**Homo sapiens TOB2 – Protein Tob2 [Q14106]**

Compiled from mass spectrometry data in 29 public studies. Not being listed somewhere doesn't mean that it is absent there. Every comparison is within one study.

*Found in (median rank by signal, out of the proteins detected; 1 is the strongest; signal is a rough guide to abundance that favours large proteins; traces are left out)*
* peripheral blood AML blasts  no. 3100 of 5500 (1 study)
* MCF7 cells  no. 4600 of 8900 (1 study)
* HEK293 cells  no. 4700 of 8700 (1 study)
* SNU-C5 cells (Homo sapiens with Escherichia coli)  no. 5400 of 9100 (1 study)
* SNU-C5 cells  no. 5100 of 8000 (1 study)

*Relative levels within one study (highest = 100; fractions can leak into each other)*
* HCC1143 cells 100, MCF7 cells 83, CAL-51 cells 76, HCC1419 cells 60, down to T47D cells 37
* MDA-MB-453 cells 100, HCC2157 cells 69, BT-549 cells 66, HCC1599 cells 61, down to SUM185PE cells 48

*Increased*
* primary B cells isolated from human peripheral blood and cultured; EBV infection (2 days) vs uninfected: 3.4-fold (n=3)
* embryoid bodies differentiated from human H9 embryonic stem cells vs human H9 embryonic stem cells; embryoid body differentiation vs undifferentiated stem cells: 1.7-fold (n=3)
* human HFFF-TERT fibroblasts; MG132 (from 2 h after infection) vs no MG132, in vaccinia virus infection at 12 h: 5.8-fold (n=3)
* human IMR90 lung fibroblasts; 8 uM Bortezomib (4 h) vs untreated, proliferative cells: 2.2-fold (n=4)
* human IMR90 lung fibroblasts; 8 uM Bortezomib (4 h) vs untreated, senescent cells: 3.4-fold (n=4)
* human MCF7 breast cancer cells; long-term estrogen-deprived (LTED) cells in their own estrogen-free medium vs parental cells in normal medium: 1.5-fold (n=3)
* human MDA-MB-231 breast cancer cells; WEHI-092 (6 h) vs DMSO: 1.6-fold (n=5)
* human OPM2 multiple myeloma cells; 100 nM carfilzomib (4 h) vs DMSO: 1.4-fold (n=3)
* human ReNcell neural stem cells differentiated into neurons; day 18 vs day 0 of neuronal induction, 2D culture: 1.4-fold (n=2)
* human ReNcell neural stem cells differentiated into neurons; day 8 vs day 0 of neuronal induction, 3D culture: 1.8-fold (n=2)
* human ReNcell neural stem cells differentiated into neurons; day 18 vs day 0 of neuronal induction, 3D culture: 2.1-fold (n=2)

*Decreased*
* human A431 epidermoid carcinoma cells; gefitinib (48 h) vs untreated, both with control siRNA: 1.3-fold (n=3)
* human HEK cells with inducible His-tagged AFG3L2; doxycycline-induced AFG3L2 E408Q vs uninduced (DMSO): 1.5-fold (n=5)
* human HEK cells with inducible His-tagged SPG7; doxycycline-induced SPG7 E409Q vs uninduced (DMSO): 1.8-fold (n=5)
* induced hepatocytes differentiated from human iPSCs in culture vs human induced pluripotent stem cells; induced hepatocytes vs iPSCs, both control: 3.4-fold (n=5)
* human hiPSC-derived Ngn2-induced neurons vs human hiPSCs; Ngn2-induced neurons (18 days) vs hiPSCs: 10-fold (n=2)
* human induced pluripotent stem cells differentiated into keratinocytes in culture; day 17 of differentiation vs day 0: 5.3-fold (n=5)
* human Ff-I01 iPSCs differentiated into hepatocyte-like cells in 2D culture; day 7 of differentiation vs day 0 iPSCs: 1.8-fold (n=3)
* human Ff-I01 iPSCs differentiated into hepatocyte-like cells in 2D culture; day 17 of differentiation vs day 0 iPSCs: 3.7-fold (n=2)
* human NCI-H1944 lung adenocarcinoma cells; IFN-γ (24 h) vs no IFN-γ, both with negative control siRNA: 1.3-fold (n=3)
* human NCI-H1944 lung adenocarcinoma cells; IFN-γ (24 h) vs no IFN-γ, both with PTP4A1 siRNA: 1.6-fold (n=3)
* human NCI-H1944 lung adenocarcinoma cells; IFN-γ (48 h) vs no IFN-γ, both with PTP4A1 siRNA: 1.4-fold (n=3)
* human PANC-1 pancreatic cancer cells; PRLX-93936 (500 nM, 6 h) vs DMSO: 2.4-fold (n=2)
* human PANC-1 pancreatic cancer cells; PRLX-93936 (500 nM, 10 h) vs DMSO: 3.6-fold (n=3)
* human PaTu-8902 pancreatic cancer cells; 500 nM brequinar (7 days) vs DMSO: 1.5-fold (n=3)
* human PaTu-8902 pancreatic cancer cells; 5 uM brequinar (7 days) vs DMSO: 2.2-fold (n=3)
* PMA-differentiated human THP-1 macrophages; MVA infection (4 h) vs mock-infected (4 h): 3.9-fold (n=2)
* PMA-differentiated human THP-1 macrophages; MVA infection (12 h) vs mock-infected (12 h): 6.6-fold (n=2)
* PMA-differentiated human THP-1 macrophages; MVA infection with cytosine arabinoside (12 h) vs mock-infected (12 h): 6.4-fold (n=2)
* PMA-differentiated human THP-1 macrophages; heat-inactivated MVA (12 h) vs mock-infected (12 h): 1.7-fold (n=2)

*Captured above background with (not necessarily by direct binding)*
* streptavidin pull-downs of biotinylated proteins from human Flp-In T-REx HEK293 cells; TurboID-SCAPER pull-down vs untagged cells, both with combretastatin A4: quantified only in SCAPER CA4 (n=2)
* streptavidin pull-downs of biotinylated proteins from human HEK293 DPP9 knockout Flp-In T-REx cells; HA-miniTurboID-DPP9 S730A pull-down vs cells without bait, both with thapsigargin: quantified only in mTB-DPP9 S730A bait (n=2)
* streptavidin pull-downs from human HEK293T cells transiently expressing BirA* fusion proteins; BirA*-LSD1 pull-down vs BirA*-NLS: quantified only in LSD1 bait (n=3)
* streptavidin pull-downs from human HEK293T cells transiently expressing BirA* fusion proteins; BirA*-PHF21A pull-down vs BirA*-NLS: quantified only in PHF21A bait (n=3)

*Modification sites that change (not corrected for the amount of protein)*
* S222 phosphorylation (Q14106): human cardiac myocytes (HCM) in culture; 10% serum (10 min) vs untreated: 12-fold lower (n=4)
* S222 phosphorylation (Q14106): human PANC-1 pancreatic carcinoma cells; vvDD-IL2 vaccinia virus infection vs mock: 1.6-fold lower (n=4)
* S222 phosphorylation (Q14106): human pluripotent stem cells differentiating into cerebral organoids; 8 days vs 0 min of differentiation: 1.4-fold higher (n=4)
* S239 phosphorylation (Q14106): human BT-474 cells; 10% serum (10 min) vs untreated: 2.9-fold lower (n=4)
* S239 phosphorylation (Q14106): human DLD-1 cells; 10% serum (10 min) vs untreated: 37-fold lower (n=4)
* S254 phosphorylation (Q14106): human DLD-1 cells; 10% serum (10 min) vs untreated: 46-fold higher (n=4)
* T244 phosphorylation (Q14106): human DLD-1 cells; 10% serum (10 min) vs untreated: 15-fold higher (n=4)